## Proteins in the nuclear fraction of uninfected human fibroblasts (rows 1–275 of 6611)

Cultured human fibroblasts were separated into nuclear, organelle and cytosolic fractions to map where proteins sit inside the cell. This page covers the nuclear fraction from mock-infected cells, which served as the baseline for tracking proteins that move between compartments after virus infection.

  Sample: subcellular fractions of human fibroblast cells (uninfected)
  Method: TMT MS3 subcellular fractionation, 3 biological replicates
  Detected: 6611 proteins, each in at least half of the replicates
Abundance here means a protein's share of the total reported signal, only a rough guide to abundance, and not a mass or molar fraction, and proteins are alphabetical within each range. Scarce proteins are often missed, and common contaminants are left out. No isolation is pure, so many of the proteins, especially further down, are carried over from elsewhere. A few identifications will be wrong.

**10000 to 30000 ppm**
  Neuroblast differentiation-associated protein AHNAK (AHNAK): known location: nucleus

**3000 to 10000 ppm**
  Collagen alpha-3(VI) chain (COL6A3): known location: secreted and extracellular space
  Filamin-A (FLNA): known location: cytoplasm and cell cortex
  Fibronectin (FN1): known location: secreted and extracellular space
  Glyceraldehyde-3-phosphate dehydrogenase (GAPDH): known location: cytoplasm and cytosol
  Histone H2B type 2-F (H2BC18): known location: nucleus and chromosome
  Histone H4 (H4C1): known location: nucleus and chromosome
  Prelamin-A/C (LMNA): known location: nucleus and nucleoplasm
  Myosin-9 (MYH9): known location: cytoplasm and cytoskeleton
  Plectin (PLEC): known location: cytoplasm and cytoskeleton
  DNA-dependent protein kinase catalytic subunit (PRKDC): known location: nucleus and nucleolus
  Vimentin (VIM): known location: cytoplasm and cytoskeleton

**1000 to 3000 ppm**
  Actin, aortic smooth muscle (ACTA2): known location: cytoplasm and cytoskeleton
  Actin, cytoplasmic 2 (ACTG1): known location: cytoplasm and cytoskeleton
  Alpha-actinin-1 (ACTN1): known location: cytoplasm and cytoskeleton
  Fructose-bisphosphate aldolase A (ALDOA): known location: cytoplasm and myofibril
  Annexin A2 (ANXA2): known location: secreted and extracellular space
  ATP synthase F(1) complex subunit beta, mitochondrial (ATP5F1B): known location: mitochondrion
  Caldesmon (CALD1): known location: cytoplasm and cytoskeleton
  Calreticulin (CALR): known location: endoplasmic reticulum and cytoplasm
  Cytoskeleton-associated protein 4 (CKAP4): known location: endoplasmic reticulum and cell membrane
  Collagen alpha-1(XII) chain (COL12A1): known location: secreted and extracellular space
  Probable ATP-dependent RNA helicase DDX17 (DDX17): known location: nucleus and nucleolus
  Nucleolar RNA helicase 2 (DDX21): known location: nucleus and nucleolus
  Probable ATP-dependent RNA helicase DDX5 (DDX5): known location: nucleus and nucleolus
  ATP-dependent RNA helicase A (DHX9): known location: nucleus and nucleoplasm
  DNA (cytosine-5)-methyltransferase 1 (DNMT1): known location: nucleus
  Dystonin (DST): known location: cytoplasm and cytoskeleton
  Cytoplasmic dynein 1 heavy chain 1 (DYNC1H1): known location: cytoplasm and cytoskeleton
  Elongation factor 1-alpha 1 (EEF1A1): known location: cytoplasm and nucleus
  Elongation factor 2 (EEF2): known location: cytoplasm and nucleus
  116 kDa U5 small nuclear ribonucleoprotein component (EFTUD2): known location: nucleus
  Filamin-B (FLNB): known location: cytoplasm and cell cortex
  Filamin-C (FLNC): known location: cytoplasm and membrane
  Stalled ribosome sensor GCN1 (GCN1): known location: cytoplasm
  Golgin subfamily B member 1 (GOLGB1): known location: Golgi
  General transcription factor II-I (GTF2I): known location: cytoplasm and nucleus
  Histone H2AX (H2AX): known location: nucleus and chromosome
  Histone H3.1 (H3C1): known location: nucleus and chromosome
  Vigilin (HDLBP): known location: cytoplasm and nucleus
  Heterogeneous nuclear ribonucleoprotein A1 (HNRNPA1): known location: nucleus and cytoplasm
  Heterogeneous nuclear ribonucleoproteins A2/B1 (HNRNPA2B1): known location: nucleus and nucleoplasm
  Heterogeneous nuclear ribonucleoprotein A3 (HNRNPA3): known location: nucleus
  Heterogeneous nuclear ribonucleoproteins C1/C2 (HNRNPC): known location: nucleus
  Heterogeneous nuclear ribonucleoprotein K (HNRNPK): known location: cytoplasm and nucleus
  Heterogeneous nuclear ribonucleoprotein L (HNRNPL): known location: nucleus and nucleoplasm
  Heterogeneous nuclear ribonucleoprotein M (HNRNPM): known location: nucleus and nucleolus
  Heterogeneous nuclear ribonucleoprotein R (HNRNPR): known location: nucleus and microsome
  Heterogeneous nuclear ribonucleoprotein U (HNRNPU): known location: nucleus and chromosome
  Heat shock protein HSP 90-alpha (HSP90AA1): known location: nucleus and cytoplasm
  Endoplasmin (HSP90B1): known location: endoplasmic reticulum and sarcoplasmic reticulum lumen
  Endoplasmic reticulum chaperone BiP (HSPA5): known location: endoplasmic reticulum and melanosome
  Heat shock cognate 71 kDa protein (HSPA8): known location: cytoplasm and melanosome
  Stress-70 protein, mitochondrial (HSPA9): known location: mitochondrion and nucleus
  60 kDa heat shock protein, mitochondrial (HSPD1): known location: mitochondrion
  Interleukin enhancer-binding factor 3 (ILF3): known location: nucleus and nucleolus
  Far upstream element-binding protein 2 (KHSRP): known location: nucleus and cytoplasm
  Lamin-B1 (LMNB1): known location: nucleus
  Lamin-B2 (LMNB2): known location: nucleus
  LIM domain only protein 7 (LMO7)
  Leucine-rich PPR motif-containing protein, mitochondrial (LRPPRC): known location: mitochondrion and nucleus
  Microtubule-actin cross-linking factor 1, isoforms 1/2/3/4/5 (MACF1): known location: cytoplasm and cytoskeleton
  Microtubule-associated protein 4 (MAP4): known location: cytoplasm and cytoskeleton
  Matrin-3 (MATR3): known location: nucleus
  Proliferation marker protein Ki-67 (MKI67): known location: chromosome and nucleus
  Myosin-10 (MYH10): known location: cell projection and lamellipodium
  Myosin light chain kinase, smooth muscle (MYLK): known location: cytoplasm and cell projection
  Myoferlin (MYOF): known location: cell membrane and nucleus
  Nucleolin (NCL): known location: nucleus and nucleolus
  Nestin (NES)
  Non-POU domain-containing octamer-binding protein (NONO): known location: nucleus and nucleolus
  Nucleophosmin (NPM1): known location: nucleus and nucleolus
  Nuclear mitotic apparatus protein 1 (NUMA1): known location: nucleus and nucleoplasm
  Protein disulfide-isomerase (P4HB): known location: endoplasmic reticulum and melanosome
  Poly [ADP-ribose] polymerase 1 (PARP1): known location: chromosome and nucleus
  Protein RRP5 homolog (PDCD11): known location: nucleus and nucleolus
  Protein disulfide-isomerase A3 (PDIA3): known location: endoplasmic reticulum and melanosome
  Protein disulfide-isomerase A4 (PDIA4): known location: endoplasmic reticulum and melanosome
  Pre-mRNA-processing-splicing factor 8 (PRPF8): known location: nucleus
  E3 SUMO-protein ligase RanBP2 (RANBP2): known location: nucleus and nuclear pore complex
  Dolichyl-diphosphooligosaccharide--protein glycosyltransferase subunit 1 (RPN1): known location: endoplasmic reticulum and melanosome
  Ribosome-binding protein 1 (RRBP1): known location: endoplasmic reticulum
  Serpin H1 (SERPINH1): known location: endoplasmic reticulum
  Splicing factor 3B subunit 1 (SF3B1): known location: nucleus
  Splicing factor, proline- and glutamine-rich (SFPQ): known location: nucleus and cytoplasm
  Structural maintenance of chromosomes protein 1A (SMC1A): known location: nucleus and chromosome
  Structural maintenance of chromosomes protein 3 (SMC3): known location: nucleus and chromosome
  Structural maintenance of chromosomes flexible hinge domain-containing protein 1 (SMCHD1): known location: chromosome
  U5 small nuclear ribonucleoprotein 200 kDa helicase (SNRNP200): known location: nucleus
  Spectrin alpha chain, non-erythrocytic 1 (SPTAN1): known location: cytoplasm and cytoskeleton
  Spectrin beta chain, non-erythrocytic 1 (SPTBN1): known location: cytoplasm and cytoskeleton
  Nesprin-1 (SYNE1): known location: nucleus and cytoplasm
  Talin-1 (TLN1): known location: cell projection and ruffle membrane
  DNA topoisomerase 2-alpha (TOP2A): known location: cytoplasm and nucleus
  DNA topoisomerase 2-beta (TOP2B): known location: nucleus and nucleolus
  Nucleoprotein TPR (TPR): known location: nucleus and nuclear pore complex
  Transcription intermediary factor 1-beta (TRIM28): known location: nucleus
  Utrophin (UTRN): known location: postsynaptic cell membrane and cytoplasm
  Vinculin (VCL): known location: cell membrane and cell junction
  X-ray repair cross-complementing protein 5 (XRCC5): known location: nucleus and nucleolus
  X-ray repair cross-complementing protein 6 (XRCC6): known location: nucleus and chromosome

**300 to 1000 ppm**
  Apoptotic chromatin condensation inducer in the nucleus (ACIN1): known location: nucleus and nucleoplasm
  Aconitate hydratase, mitochondrial (ACO2): known location: mitochondrion
  Alpha-actinin-4 (ACTN4): known location: nucleus and cytoplasm
  Double-stranded RNA-specific adenosine deaminase (ADAR): known location: cytoplasm and nucleus
  Protein ELYS (AHCTF1): known location: cytoplasm and nucleus
  Delta-1-pyrroline-5-carboxylate synthase (ALDH18A1): known location: mitochondrion
  Anillin (ANLN): known location: nucleus and cytoplasm
  Aminopeptidase N (ANPEP): known location: cell membrane
  AP-2 complex subunit beta (AP2B1): known location: cell membrane and membrane
  Apoptosis inhibitor 5 (API5): known location: nucleus and cytoplasm
  Sodium/potassium-transporting ATPase subunit alpha-1 (ATP1A1): known location: cell membrane and basolateral cell membrane
  Sarcoplasmic/endoplasmic reticulum calcium ATPase 2 (ATP2A2): known location: endoplasmic reticulum and sarcoplasmic reticulum membrane
  ATP synthase F(1) complex subunit alpha, mitochondrial (ATP5F1A): known location: mitochondrion and cell membrane
  Tyrosine-protein kinase BAZ1B (BAZ1B): known location: nucleus
  Biorientation of chromosomes in cell division protein 1-like 1 (BOD1L1): known location: chromosome
  Calumenin (CALU): known location: endoplasmic reticulum and Golgi
  Calnexin (CANX): known location: endoplasmic reticulum and mitochondrion
  Caveolae-associated protein 1 (CAVIN1): known location: membrane and caveola
  Cell division cycle 5-like protein (CDC5L): known location: nucleus and cytoplasm
  Centromere protein F (CENPF): known location: cytoplasm and perinuclear region
  Chromodomain-helicase-DNA-binding protein 4 (CHD4): known location: nucleus and cytoplasm
  Cytoskeleton-associated protein 5 (CKAP5): known location: cytoplasm and cytoskeleton
  Clathrin heavy chain 1 (CLTC): known location: cytoplasmic vesicle membrane and membrane
  Calponin-2 (CNN2)
  Calponin-3 (CNN3)
  Collagen alpha-1(I) chain (COL1A1): known location: secreted and extracellular space
  Collagen alpha-2(I) chain (COL1A2): known location: secreted and extracellular space
  Collagen alpha-1(VI) chain (COL6A1): known location: secreted and extracellular space
  Collagen alpha-2(VI) chain (COL6A2): known location: secreted and extracellular space
  Coronin-1C (CORO1C): known location: cell membrane and cell projection
  Chondroitin sulfate proteoglycan 4 (CSPG4): known location: cell membrane and apical cell membrane
  Cullin-4B (CUL4B): known location: cytoplasm and nucleus
  DNA damage-binding protein 1 (DDB1): known location: cytoplasm and nucleus
  ATP-dependent RNA helicase DDX1 (DDX1): known location: nucleus and cytoplasm
  ATP-dependent RNA helicase DDX18 (DDX18): known location: nucleus and nucleolus
  Probable ATP-dependent RNA helicase DDX23 (DDX23): known location: nucleus and chromosome
  Spliceosome RNA helicase DDX39B (DDX39B): known location: nucleus and cytoplasm
  ATP-dependent RNA helicase DDX3X (DDX3X): known location: cell membrane and nucleus
  Probable ATP-dependent RNA helicase DDX46 (DDX46): known location: nucleus and cajal body
  Protein DEK (DEK): known location: nucleus
  Death-inducer obliterator 1 (DIDO1): known location: cytoplasm and nucleus
  Elongation factor 1-alpha 2 (EEF1A2): known location: endoplasmic reticulum
  Elongation factor 1-gamma (EEF1G)
  EH domain-containing protein 2 (EHD2): known location: cell membrane and membrane
  Eukaryotic translation initiation factor 3 subunit A (EIF3A): known location: cytoplasm
  Eukaryotic translation initiation factor 4 gamma 1 (EIF4G1): known location: cytoplasm and nucleus
  Extended synaptotagmin-1 (ESYT1): known location: endoplasmic reticulum and cell membrane
  Exosome complex component 10 (EXOSC10): known location: cytoplasm and nucleus
  Ezrin (EZR): known location: apical cell membrane and cell projection
  rRNA 2'-O-methyltransferase fibrillarin (FBL): known location: nucleus and nucleolus
  Peptidyl-prolyl cis-trans isomerase FKBP10 (FKBP10): known location: endoplasmic reticulum
  pre-rRNA 2'-O-ribose RNA methyltransferase FTSJ3 (FTSJ3): known location: nucleus and nucleolus
  Far upstream element-binding protein 1 (FUBP1): known location: nucleus
  Neutral alpha-glucosidase AB (GANAB): known location: endoplasmic reticulum and Golgi
  Golgin subfamily A member 4 (GOLGA4): known location: cytoplasm and Golgi
  Histone H1.5 (H1-5): known location: nucleus and chromosome
  Trifunctional enzyme subunit alpha, mitochondrial (HADHA): known location: mitochondrion
  Host cell factor 1 (HCFC1): known location: cytoplasm and nucleus
  HEAT repeat-containing protein 1 (HEATR1): known location: nucleus and nucleolus
  Hexokinase-1 (HK1): known location: mitochondrion and cytoplasm
  Heterogeneous nuclear ribonucleoprotein A/B (HNRNPAB): known location: nucleus and cytoplasm
  Heterogeneous nuclear ribonucleoprotein D0 (HNRNPD): known location: nucleus and cytoplasm
  Heterogeneous nuclear ribonucleoprotein D-like (HNRNPDL): known location: nucleus and cytoplasm
  Heterogeneous nuclear ribonucleoprotein H (HNRNPH1): known location: nucleus and nucleoplasm
  Heterogeneous nuclear ribonucleoprotein U-like protein 1 (HNRNPUL1): known location: nucleus
  Heterogeneous nuclear ribonucleoprotein U-like protein 2 (HNRNPUL2): known location: nucleus
  Heterochromatin protein 1-binding protein 3 (HP1BP3): known location: nucleus and chromosome
  Hypoxia up-regulated protein 1 (HYOU1): known location: endoplasmic reticulum
  Gamma-interferon-inducible protein 16 (IFI16): known location: nucleus and cytoplasm
  Interleukin enhancer-binding factor 2 (ILF2): known location: nucleus and nucleolus
  MICOS complex subunit MIC60 (IMMT): known location: mitochondrion
  Ras GTPase-activating-like protein IQGAP1 (IQGAP1): known location: cell membrane and nucleus
  Integrin beta-1 (ITGB1): known location: cell membrane and cell projection
  KH domain-containing, RNA-binding, signal transduction-associated protein 1 (KHDRBS1): known location: nucleus and cytoplasm
  Chromosome-associated kinesin KIF4A (KIF4A): known location: nucleus and cytoplasm
  Kinectin (KTN1): known location: endoplasmic reticulum
  Laminin subunit gamma-1 (LAMC1): known location: secreted and extracellular space
  LIM domain and actin-binding protein 1 (LIMA1): known location: cytoplasm and cell junction
  Prolow-density lipoprotein receptor-related protein 1 (LRP1): known location: cell membrane and membrane
  Microtubule-associated protein 1B (MAP1B): known location: cytoplasm and cytoskeleton
  DNA replication licensing factor MCM2 (MCM2): known location: nucleus and chromosome
  DNA replication licensing factor MCM3 (MCM3): known location: nucleus and chromosome
  DNA replication licensing factor MCM4 (MCM4): known location: nucleus and chromosome
  DNA replication licensing factor MCM5 (MCM5): known location: nucleus and chromosome
  DNA replication licensing factor MCM6 (MCM6): known location: nucleus and chromosome
  DNA replication licensing factor MCM7 (MCM7): known location: nucleus and chromosome
  Malate dehydrogenase, mitochondrial (MDH2): known location: mitochondrion
  Myosin phosphatase Rho-interacting protein (MPRIP): known location: cytoplasm and cytoskeleton
  DNA mismatch repair protein Msh2 (MSH2): known location: nucleus and chromosome
  DNA mismatch repair protein Msh6 (MSH6): known location: nucleus and chromosome
  Moesin (MSN): known location: cell membrane and cytoplasm
  Metastasis-associated protein MTA2 (MTA2): known location: nucleus
  Exosome RNA helicase MTR4 (MTREX): known location: nucleus and nucleoplasm
  Myb-binding protein 1A (MYBBP1A): known location: cytoplasm and nucleus
  Myosin-11 (MYH11): known location: melanosome
  Myosin regulatory light chain 12B (MYL12B)
  Unconventional myosin-Ib (MYO1B)
  Unconventional myosin-Ic (MYO1C): known location: cytoplasm and nucleus
  RNA cytidine acetyltransferase (NAT10): known location: nucleus and nucleolus
  Nuclear receptor corepressor 2 (NCOR2): known location: nucleus
  Nexilin (NEXN): known location: cytoplasm and cytoskeleton
  Nucleolar and coiled-body phosphoprotein 1 (NOLC1): known location: nucleus and nucleolus
  BOS complex subunit NOMO2 (NOMO2): known location: endoplasmic reticulum
  Nucleolar protein 56 (NOP56): known location: nucleus and nucleolus
  Nuclear pore complex protein Nup153 (NUP153): known location: nucleus and nuclear pore complex
  Nuclear pore complex protein Nup205 (NUP205): known location: nucleus and nuclear pore complex
  Nuclear pore complex protein Nup93 (NUP93): known location: nucleus and nuclear pore complex
  Nuclear pore complex protein Nup98-Nup96 (NUP98): known location: nucleus and nuclear pore complex
  Proliferation-associated protein 2G4 (PA2G4): known location: cytoplasm and nucleus
  PALM2-AKAP2 fusion protein (PALM2AKAP2): known location: apical cell membrane
  Sister chromatid cohesion protein PDS5 homolog A (PDS5A): known location: nucleus
  Sister chromatid cohesion protein PDS5 homolog B (PDS5B): known location: nucleus
  Pinin (PNN): known location: nucleus and cell junction
  DNA-directed RNA polymerase II subunit RPB1 (POLR2A): known location: nucleus and cytoplasm
  POTE ankyrin domain family member I (POTEI)
  Peptidyl-prolyl cis-trans isomerase B (PPIB): known location: virion and endoplasmic reticulum
  Peroxiredoxin-1 (PRDX1): known location: cytoplasm and melanosome
  Glucosidase 2 subunit beta (PRKCSH): known location: endoplasmic reticulum
  U4/U6 small nuclear ribonucleoprotein Prp3 (PRPF3): known location: nucleus
  Pre-mRNA-processing factor 6 (PRPF6): known location: nucleus and nucleoplasm
  Polypyrimidine tract-binding protein 1 (PTBP1): known location: nucleus
  DNA repair protein RAD50 (RAD50): known location: nucleus and chromosome
  RNA-binding motif protein, X chromosome (RBMX): known location: nucleus
  ATP-dependent DNA helicase Q1 (RECQL): known location: nucleus
  Telomere-associated protein RIF1 (RIF1): known location: nucleus and chromosome
  Large ribosomal subunit protein uL3 (RPL3): known location: nucleus and nucleolus
  Large ribosomal subunit protein uL4 (RPL4): known location: cytoplasm
  Large ribosomal subunit protein uL18 (RPL5): known location: cytoplasm and nucleus
  Small ribosomal subunit protein uS3 (RPS3): known location: cytoplasm and nucleus
  Small ribosomal subunit protein eS1 (RPS3A): known location: cytoplasm and nucleus
  RRP12-like protein (RRP12): known location: nucleus and nucleolus
  Ribosomal L1 domain-containing protein 1 (RSL1D1): known location: nucleus and nucleolus
  U4/U6.U5 tri-snRNP-associated protein 1 (SART1): known location: nucleus
  Septin-2 (SEPTIN2): known location: cytoplasm and cytoskeleton
  Septin-9 (SEPTIN9): known location: cytoplasm and cytoskeleton
  Splicing factor 3A subunit 1 (SF3A1): known location: nucleus
  Splicing factor 3B subunit 2 (SF3B2): known location: nucleus
  Splicing factor 3B subunit 3 (SF3B3): known location: nucleus
  SWI/SNF-related matrix-associated actin-dependent regulator of chromatin subfamily A member 1 (SMARCA1): known location: nucleus and chromosome
  SWI/SNF-related matrix-associated actin-dependent regulator of chromatin subfamily A member 4 (SMARCA4): known location: nucleus
  SWI/SNF-related matrix-associated actin-dependent regulator of chromatin subfamily A member 5 (SMARCA5): known location: nucleus and chromosome
  SWI/SNF complex subunit SMARCC2 (SMARCC2): known location: nucleus
  Structural maintenance of chromosomes protein 4 (SMC4): known location: nucleus and cytoplasm
  Staphylococcal nuclease domain-containing protein 1 (SND1): known location: cytoplasm and nucleus
  Protein SON (SON): known location: nucleus
  Serine/arginine repetitive matrix protein 2 (SRRM2): known location: nucleus
  Serrate RNA effector molecule homolog (SRRT): known location: nucleus and nucleoplasm
  Serine/arginine-rich splicing factor 1 (SRSF1): known location: cytoplasm and nucleus
  FACT complex subunit SPT16 (SUPT16H): known location: nucleus and chromosome
  Transcription elongation factor SPT6 (SUPT6H): known location: nucleus
  Heterogeneous nuclear ribonucleoprotein Q (SYNCRIP): known location: cytoplasm and microsome
  Nesprin-2 (SYNE2): known location: nucleus and sarcoplasmic reticulum membrane
  Transgelin (TAGLN): known location: cytoplasm
  Transcription elongation regulator 1 (TCERG1): known location: nucleus
  Treacle protein (TCOF1): known location: nucleus and nucleolus
  Thrombospondin-1 (THBS1): known location: secreted and cell surface
  Thyroid hormone receptor-associated protein 3 (THRAP3): known location: nucleus and nucleoplasm
  Talin-2 (TLN2): known location: cytoplasm and cell junction
  Lamina-associated polypeptide 2, isoform alpha (TMPO): known location: nucleus and chromosome
  Tenascin (TNC): known location: secreted and extracellular space
  DNA topoisomerase 1 (TOP1): known location: nucleus and nucleolus
  TP53-binding protein 1 (TP53BP1): known location: nucleus and chromosome
  Targeting protein for Xklp2 (TPX2): known location: nucleus and cytoplasm
  Elongation factor Tu, mitochondrial (TUFM): known location: mitochondrion
  Uveal autoantigen with coiled-coil domains and ankyrin repeats (UACA): known location: nucleus and cytoplasm
  UDP-glucose:glycoprotein glucosyltransferase 1 (UGGT1): known location: endoplasmic reticulum
  E3 ubiquitin-protein ligase UHRF1 (UHRF1): known location: nucleus
  Ubiquitin carboxyl-terminal hydrolase 7 (USP7): known location: nucleus and cytoplasm
  Small subunit processome component 20 homolog (UTP20): known location: nucleus and nucleolus
  Transitional endoplasmic reticulum ATPase (VCP): known location: cytoplasm and cytosol
  Non-selective voltage-gated ion channel VDAC1 (VDAC1): known location: mitochondrion and cell membrane
  5'-3' exoribonuclease 2 (XRN2): known location: nucleus and nucleolus
  YLP motif-containing protein 1 (YLPM1): known location: nucleus
  Zinc finger protein 638 (ZNF638): known location: nucleus

Chromatin and nuclear proteins such as histones H4 and H2B, lamin A/C, DNA-PK catalytic subunit, Ki-67 and several splicing factors rank high. Large cytoskeletal and ER proteins such as AHNAK, plectin, vimentin, filamin A and BiP rank alongside them, so this is a crude nuclear pellet rather than purified nuclei.